Title: FCS-Like Zinc finger 6 (FLZ6), Arabidopsis thaliana

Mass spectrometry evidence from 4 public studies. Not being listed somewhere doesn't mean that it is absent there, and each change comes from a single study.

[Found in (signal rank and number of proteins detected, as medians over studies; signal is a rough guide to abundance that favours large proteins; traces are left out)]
- whole plant — #2500 of 7300 (2 studies, 2300 to 2600)

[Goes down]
- ciaf1-1 mutant vs wild type Col-0 — leaves of mature rosette of Arabidopsis thaliana — 1.9x (n=2)
- pNHP1 line vs wild type — leaves of 28-day-old Arabidopsis thaliana plants — 2.9x (n=3)